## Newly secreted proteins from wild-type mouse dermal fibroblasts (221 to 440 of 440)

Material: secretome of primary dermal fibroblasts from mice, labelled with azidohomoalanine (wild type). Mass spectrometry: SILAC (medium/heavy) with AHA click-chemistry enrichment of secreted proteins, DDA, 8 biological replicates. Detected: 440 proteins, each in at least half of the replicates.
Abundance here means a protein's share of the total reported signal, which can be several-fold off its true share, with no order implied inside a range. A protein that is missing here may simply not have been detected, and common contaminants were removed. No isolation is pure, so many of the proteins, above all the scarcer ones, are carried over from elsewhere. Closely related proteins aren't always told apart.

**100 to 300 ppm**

| Gene | Description | Usual location |
| --- | --- | --- |
| Aplp2 | Amyloid beta precursor like protein 2 | cell membrane and nucleus |
| Arhgdia | Rho GDP-dissociation inhibitor 1 | cytoplasm |
| Atp6ap1 | V-type proton ATPase subunit S1 | endoplasmic reticulum and cytoplasmic vesicle |
| B4GAT1 | Beta-1,4-glucuronyltransferase 1 | Golgi |
| Bag3 | BAG family molecular chaperone regulator 3 | nucleus and cytoplasm |
| Blvrb | Flavin reductase (NADPH) | cytoplasm |
| Capg | Macrophage-capping protein | nucleus and cytoplasm |
| Chmp4b | Charged multivesicular body protein 4b | cytoplasm and cytosol |
| Col18a1 | Collagen alpha-1(XVIII) chain | secreted and extracellular space |
| Ctla2a | Protein CTLA-2-alpha | secreted |
| Ctsk | Cathepsin K | lysosome and secreted |
| Ctsz | Cathepsin Z | lysosome |
| Dcbld2 | Discoidin, CUB and LCCL domain-containing protein 2 | membrane |
| Dnah8 | Dynein axonemal heavy chain 8 | cytoplasm and cytoskeleton |
| Eef1b | Elongation factor 1-beta |  |
| Esd | S-formylglutathione hydrolase | cytoplasm and cytoplasmic vesicle |
| Fbln1 | Fibulin-1 | secreted and extracellular space |
| Flnc | Filamin-C | cytoplasm and membrane |
| Flrt2 | Leucine-rich repeat transmembrane protein FLRT2 | cell membrane and endoplasmic reticulum |
| Fmod | Fibromodulin | secreted and extracellular space |
| Fubp1 | Far upstream element-binding protein 1 | nucleus |
| G3N3Q3 |  |  |
| GPI | Glucose-6-phosphate isomerase | cytoplasm and secreted |
| Hint1 | Adenosine 5'-monophosphoramidase HINT1 | cytoplasm and nucleus |
| Hnrnpa3 | Heterogeneous nuclear ribonucleoprotein A3 | nucleus |
| Hspb1 | Heat shock protein beta-1 | cytoplasm and nucleus |
| Loxl1 | Lysyl oxidase homolog 1 | secreted and extracellular space |
| Lpl | Lipoprotein lipase | cell membrane and secreted |
| Map4 | Microtubule-associated protein 4 | cytoplasm and cytoskeleton |
| Mdh2 | Malate dehydrogenase, mitochondrial | mitochondrion |
| Mfap5 | Microfibrillar-associated protein 5 | secreted and extracellular space |
| Minpp1 | Multiple inositol polyphosphate phosphatase 1 | endoplasmic reticulum and secreted |
| Mtpn | Myotrophin | cytoplasm and nucleus |
| Ncl | Nucleolin | nucleus and nucleolus |
| Pabpc1 | Polyadenylate-binding protein 1 | cytoplasm and stress granule |
| Pcsk9 | Proprotein convertase subtilisin/kexin type 9 | cytoplasm and secreted |
| Pdia3 | Protein disulfide-isomerase A3 | endoplasmic reticulum and melanosome |
| Plec | Plectin | cytoplasm and cytoskeleton |
| Plod1 | Procollagen-lysine,2-oxoglutarate 5-dioxygenase 1 | rough endoplasmic reticulum membrane |
| Pls3 | Plastin-3 | cytoplasm |
| Procr | Endothelial protein C receptor | membrane |
| PTGES3 | Prostaglandin E synthase 3 | cytoplasm |
| Ptk7 | Inactive tyrosine-protein kinase 7 | membrane and cell junction |
| Qpct | Glutaminyl-peptide cyclotransferase | secreted |
| Septin2 | Septin-2 | cytoplasm and cytoskeleton |
| SEPTIN7 | Septin-7 | cytoplasm and chromosome |
| Sfpq | Splicing factor, proline- and glutamine-rich | nucleus and cytoplasm |
| Ubqln1 | Ubiquilin-1 | nucleus and cytoplasm |
| Ugdh | UDP-glucose 6-dehydrogenase |  |
| Vcp | Transitional endoplasmic reticulum ATPase | cytoplasm and cytosol |
| YBX1 | Y-box-binding protein 1 | cytoplasm and nucleus |
| YWHAE | 14-3-3 protein epsilon | nucleus and cytoplasm |
| Ywhag | 14-3-3 protein gamma | cytoplasm and cytosol |

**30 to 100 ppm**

| Gene | Name | Usual location |
| --- | --- | --- |
| Abracl | Costars family protein ABRACL |  |
| Adam10 | Disintegrin and metalloproteinase domain-containing protein 10 | cell membrane and Golgi |
| Adamts1 | A disintegrin and metalloproteinase with thrombospondin motifs 1 | secreted and extracellular space |
| Akr1a1 | Aldo-keto reductase family 1 member A1 | cytoplasm and cytosol |
| ARF3/ARF1/ARF2/… | ADP-ribosylation factor 3 | Golgi and cytoplasm |
| Arsb | Arylsulfatase B | lysosome and cell surface |
| Atic | Bifunctional purine biosynthesis protein ATIC | cytoplasm and cytosol |
| B4galt1 | Beta-1,4-galactosyltransferase 1 | Golgi and cell membrane |
| Bmp1 | Bone morphogenetic protein 1 | Golgi and secreted |
| Btd | Biotinidase | secreted and extracellular space |
| Cacybp | Calcyclin-binding protein | nucleus and cytoplasm |
| Caprin1 | Caprin-1 | cytoplasm and cytoplasmic ribonucleoprotein granule |
| Cavin2 | Caveolae-associated protein 2 | cytoplasm and cytosol |
| Cdc37 | Hsp90 co-chaperone Cdc37 | cytoplasm |
| CDC42 | Cell division control protein 42 homolog | cell membrane and midbody |
| Clic4 | Chloride intracellular channel protein 4 | cytoplasm and cytoskeleton |
| Creg1 | Protein CREG1 | secreted |
| Csrp1 | Cysteine and glycine-rich protein 1 | nucleus |
| Ctbs | Di-N-acetylchitobiase | lysosome |
| Ctnna1 | Catenin alpha-1 | cytoplasm and cytoskeleton |
| Dbi | Acyl-CoA-binding protein | endoplasmic reticulum and Golgi |
| Ddx5 | Probable ATP-dependent RNA helicase DDX5 | nucleus and nucleolus |
| Dnajb1 | DnaJ homolog subfamily B member 1 | cytoplasm and nucleus |
| Dnajb11 | DnaJ homolog subfamily B member 11 | endoplasmic reticulum |
| Dnajb4 | DnaJ homolog subfamily B member 4 | cytoplasm and cell membrane |
| Eef1d | Elongation factor 1-delta | nucleus |
| Eif1a/Eif1ax | Eukaryotic translation initiation factor 1A | cytoplasm |
| Eif2s2 | Eukaryotic translation initiation factor 2 subunit 2 | cytoplasm and cytosol |
| EIF4A1/EIF4A2 | Eukaryotic initiation factor 4A-I | cytoplasm and perinuclear region |
| ERH | Enhancer of rudimentary homolog | nucleus |
| Erp44 | Endoplasmic reticulum resident protein 44 | endoplasmic reticulum |
| F1MHF7 |  |  |
| F1MLW8 |  |  |
| F1MV90 |  |  |
| Fabp5 | Fatty acid-binding protein 5 | cytoplasm and nucleus |
| FST | Follistatin | secreted and nucleus |
| Gas6 | Growth arrest-specific protein 6 | secreted |
| Gdi2 | Rab GDP dissociation inhibitor beta | cytoplasm and membrane |
| Ggh | Gamma-glutamyl hydrolase | secreted and extracellular space |
| Gsto1 | Glutathione S-transferase omega-1 | cytoplasm and cytosol |
| H2-K1/H2-D1 | H-2 class I histocompatibility antigen, K-B alpha chain | membrane |
| HMGB1 | High mobility group protein B1 | nucleus and chromosome |
| Hnrnpd | Heterogeneous nuclear ribonucleoprotein D0 | nucleus and cytoplasm |
| Hnrnpf | Heterogeneous nuclear ribonucleoprotein F | nucleus and nucleoplasm |
| Hnrnpm | Heterogeneous nuclear ribonucleoprotein M | nucleus |
| Hspa13 | Heat shock 70 kDa protein 13 | microsome and endoplasmic reticulum |
| Igfbp4 | Insulin-like growth factor-binding protein 4 | secreted |
| Igsf8 | Immunoglobulin superfamily member 8 | cell membrane |
| Il1rap | Interleukin-1 receptor accessory protein | cell membrane and secreted |
| Ipo5 | Importin-5 | cytoplasm and nucleus |
| Kiaa0319l | Dyslexia-associated protein KIAA0319-like protein | cytoplasmic granule membrane and Golgi |
| Lima1 | LIM domain and actin-binding protein 1 | cytoplasm and cell junction |
| Lrp1 | Prolow-density lipoprotein receptor-related protein 1 | cell membrane and membrane |
| Lum | Lumican | secreted and extracellular space |
| Mat2a | S-adenosylmethionine synthase isoform type-2 |  |
| Mtap | S-methyl-5'-thioadenosine phosphorylase | cytoplasm and nucleus |
| Myh9 | Myosin-9 | cytoplasm and cytoskeleton |
| NAP1L1 | Nucleosome assembly protein 1-like 1 | nucleus and melanosome |
| Nars1 | Asparagine--tRNA ligase, cytoplasmic | cytoplasm |
| Olfml3 | Olfactomedin-like protein 3 | secreted |
| PAFAH1B2P68402 | Platelet-activating factor acetylhydrolase IB subunit alpha2 | cytoplasm |
| Park7 | Parkinson disease protein 7 homolog | cell membrane and cytoplasm |
| Pcbp2 | Poly(rC)-binding protein 2 | nucleus and cytoplasm |
| Pdcd10 | Programmed cell death protein 10 | cytoplasm and Golgi |
| Pdcd5 | Programmed cell death protein 5 |  |
| Pdlim5 | PDZ and LIM domain protein 5 | postsynaptic density and presynapse |
| Pepd | Xaa-Pro dipeptidase |  |
| Pfn1 | Profilin-1 | cytoplasm and cytoskeleton |
| Phgdh | D-3-phosphoglycerate dehydrogenase |  |
| Plbd2 | Putative phospholipase B-like 2 | lysosome |
| Ppic | Peptidyl-prolyl cis-trans isomerase C | cytoplasm |
| Ppp2r1a | Serine/threonine-protein phosphatase 2A 65 kDa regulatory subunit A alpha isoform | cytoplasm and nucleus |
| Ppt1 | Palmitoyl-protein thioesterase 1 | lysosome and secreted |
| Pros1 | Vitamin K-dependent protein S | secreted |
| Prss23 | Serine protease 23 | secreted |
| PSMD4 | 26S proteasome non-ATPase regulatory subunit 4 |  |
| RAN | GTP-binding nuclear protein Ran | nucleus and cytoplasm |
| Ranbp1 | Ran-specific GTPase-activating protein |  |
| Rbm3 | RNA-binding protein 3 | nucleus and cytoplasm |
| Rbmxl1/Rbmx | RNA binding motif protein, X-linked-like-1 | nucleus |
| Rcn3 | Reticulocalbin-3 | endoplasmic reticulum |
| RHOC/RHOA | Rho-related GTP-binding protein RhoC | cell membrane and cleavage furrow |
| Rplp1 | Large ribosomal subunit protein P1 |  |
| RPS28 | Small ribosomal subunit protein eS28 | cytoplasm and cytosol |
| S100a11 | Protein S100-A11 | cytoplasm and nucleus |
| S100a6 | Protein S100-A6 | nucleus and cytoplasm |
| Sdcbp | Syntenin-1 | cell junction and focal adhesion |
| Sema7a | Semaphorin-7A | cell membrane |
| Septin11 | Septin-11 | cytoplasm and cytoskeleton |
| Serbp1 | SERPINE1 mRNA-binding protein 1 | cytoplasm and nucleus |
| SH3BGRL3 | SH3 domain-binding glutamic acid-rich-like protein 3 | cytoplasm and cytosol |
| Smpdl3a | Cyclic GMP-AMP phosphodiesterase SMPDL3A | secreted |
| Spp1 | Osteopontin | secreted |
| Sqstm1 | Sequestosome-1 | cytoplasmic vesicle and autophagosome |
| Stmn1 | Stathmin | cytoplasm and cytoskeleton |
| SUMO2/SUMO3 | Small ubiquitin-related modifier 2 | nucleus and pml body |
| Timm13 | Mitochondrial import inner membrane translocase subunit Tim13 | mitochondrion |
| Timp3 | Metalloproteinase inhibitor 3 | secreted and extracellular space |
| Tinagl1 | Tubulointerstitial nephritis antigen-like | secreted |
| Tpp1 | Tripeptidyl-peptidase 1 | lysosome and melanosome |
| Txnrd1 | Thioredoxin reductase 1, cytoplasmic | cytoplasm |
| UBE2L3 | Ubiquitin-conjugating enzyme E2 L3 | nucleus and cytoplasm |
| Vcam1 | Vascular cell adhesion protein 1 | cell membrane and secreted |
| Znf207 | BUB3-interacting and GLEBS motif-containing protein ZNF207 | nucleus and chromosome |

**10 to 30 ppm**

| Gene | Protein | Usual location |
| --- | --- | --- |
| Adamts2 | A disintegrin and metalloproteinase with thrombospondin motifs 2 | secreted and extracellular space |
| Ak2 | Adenylate kinase 2, mitochondrial | mitochondrion |
| Angptl2 | Angiopoietin-related protein 2 | secreted |
| Arhgdib | Rho GDP-dissociation inhibitor 2 | cytoplasm and cytosol |
| Atox1 | Copper transport protein ATOX1 |  |
| CAND1 | Cullin-associated NEDD8-dissociated protein 1 | cytoplasm and nucleus |
| Ccl9 | C-C motif chemokine 9 | secreted |
| Cct2 | T-complex protein 1 subunit beta | cytoplasm |
| Cct5 | T-complex protein 1 subunit epsilon | cytoplasm and cytoskeleton |
| Cct6a | T-complex protein 1 subunit zeta | cytoplasm |
| Cd248 | Endosialin | membrane |
| Chst14 | Carbohydrate sulfotransferase 14 | Golgi |
| Ckb | Creatine kinase B-type | cytoplasm and cytosol |
| Cmpk1 | UMP-CMP kinase | nucleus and cytoplasm |
| CNTN1 | Contactin-1 | cell membrane |
| Ctsf | Cathepsin F | lysosome |
| Cycs | Cytochrome c, somatic | mitochondrion |
| DYNLRB1 | Dynein light chain roadblock-type 1 | cytoplasm and cytoskeleton |
| Elavl1 | ELAV-like protein 1 | cytoplasm and nucleus |
| F1MWN3 |  |  |
| Fam3c | Protein FAM3C | secreted and cytoplasmic vesicle |
| Fbn2 | Fibrillin-2 | secreted and extracellular space |
| Ftl1 | Ferritin light chain 1 | cytoplasm and cytoplasmic vesicle |
| Glo1 | Lactoylglutathione lyase |  |
| GNB1/GNB2 | Guanine nucleotide-binding protein G(I)/G(S)/G(T) subunit beta-1 |  |
| Grem2 | Gremlin-2 | secreted |
| Hexa | Beta-hexosaminidase subunit alpha | lysosome |
| Hnrnpc | Heterogeneous nuclear ribonucleoproteins C1/C2 | nucleus |
| Igf2 | Insulin-like growth factor 2 | secreted |
| Inhbb | Inhibin beta B chain | secreted |
| Iqgap1 | Ras GTPase-activating-like protein IQGAP1 | cell membrane and nucleus |
| Itm2b | Integral membrane protein 2B | Golgi and cell membrane |
| Khsrp | Far upstream element-binding protein 2 | nucleus and cytoplasm |
| Lrrc59 | Leucine-rich repeat-containing protein 59 | microsome membrane and endoplasmic reticulum |
| Man2b2 | Epididymis-specific alpha-mannosidase | secreted |
| MAP1LC3B/MAP1LC3A | Microtubule-associated protein 1 light chain 3 beta | cytoplasmic vesicle and autophagosome membrane |
| Mapre1 | Microtubule-associated protein RP/EB family member 1 | cytoplasm and cytoskeleton |
| Matn2 | Matrilin-2 | secreted |
| Neo1 | Neogenin | cell membrane |
| Pacsin2 | Protein kinase C and casein kinase substrate in neurons protein 2 | cytoplasm and cytoskeleton |
| Palld | Palladin | cytoplasm and cytoskeleton |
| Pam | Peptidyl-glycine alpha-amidating monooxygenase | cytoplasmic vesicle and secretory vesicle membrane |
| Pgd | 6-phosphogluconate dehydrogenase, decarboxylating | cytoplasm |
| PPP1CC/PPP1CB/PPP1CA | Serine/threonine-protein phosphatase PP1-gamma catalytic subunit | cytoplasm and nucleus |
| Prdx5 | Peroxiredoxin-5, mitochondrial | mitochondrion and cytoplasm |
| PRKAR1A | cAMP-dependent protein kinase type I-alpha regulatory subunit | cell membrane |
| PSMB1 | Proteasome subunit beta type-1 | cytoplasm and nucleus |
| Psmc3 | 26S proteasome regulatory subunit 6A | cytoplasm and nucleus |
| Ptx3 | Pentraxin-related protein PTX3 | secreted |
| Serping1 | Plasma protease C1 inhibitor | secreted |
| Sod3 | Extracellular superoxide dismutase [Cu-Zn] | secreted and extracellular space |
| Srpx | Sushi-repeat-containing protein SRPX |  |
| Srpx2 | Sushi repeat-containing protein SRPX2 | secreted and cytoplasm |
| Tkt | Transketolase |  |
| Txndc5 | Thioredoxin domain-containing protein 5 | endoplasmic reticulum |
| Uap1 | UDP-N-acetylhexosamine pyrophosphorylase | cytoplasm and cytosol |

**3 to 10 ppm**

| Symbol | Protein | Usual location |
| --- | --- | --- |
| Egfr | Epidermal growth factor receptor | cell membrane and endoplasmic reticulum |
| Hist1h4a | Histone H4 | nucleus and chromosome |
| OLA1 | Obg-like ATPase 1 | cytoplasm and nucleus |
| Pdcd6ip | Programmed cell death 6-interacting protein | cytoplasm and cytosol |
| Rexo2 | Oligoribonuclease, mitochondrial | mitochondrion and cytoplasm |
| Smpd1 | Sphingomyelin phosphodiesterase | lysosome and lipid droplet |
| Sulf2 | Extracellular sulfatase Sulf-2 | endoplasmic reticulum and Golgi |